Ixodes ricinus A0A131XXI3 (putative rna-binding protein fusilli - probable fragment)

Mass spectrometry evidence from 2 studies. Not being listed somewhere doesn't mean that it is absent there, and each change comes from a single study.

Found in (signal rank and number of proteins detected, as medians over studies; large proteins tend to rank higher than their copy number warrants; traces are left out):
  midgut  rank 290 of 930 (2 studies)

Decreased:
  midgut of adult female Ixodes ricinus ticks | 4 days after detachment vs unfed | 2.3-fold (n=3)
  midgut of adult female Ixodes ricinus ticks | 6 days after detachment vs unfed | 3.1-fold (n=3)
  midgut of adult female Ixodes ricinus ticks | 11 days after detachment vs unfed | 2.8-fold (n=3)